N-Succinylleucine

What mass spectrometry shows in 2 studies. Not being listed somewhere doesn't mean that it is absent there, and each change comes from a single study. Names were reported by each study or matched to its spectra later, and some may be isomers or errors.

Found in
* stomach contents (Mus musculus) | 1 study
* proximal small intestine contents (Mus musculus) | 1 study
* mid small intestine contents (Mus musculus) | 1 study
* distal small intestine contents (Mus musculus) | 1 study
* cecal contents (Mus musculus) | 1 study
* colon contents (Mus musculus) | 1 study
* feces (microbial community with Homo sapiens) | 1 study

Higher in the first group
* amoxicillin vs vehicle, in luminal contents of the cecum of C57BL/6 mice: 12x (n=6)
* amoxicillin vs vehicle, in luminal contents of the colon of C57BL/6 mice: 5.6x (n=5)
* amoxicillin vs vehicle, in luminal contents of the distal small intestine of C57BL/6 mice: 2.9x (n=6)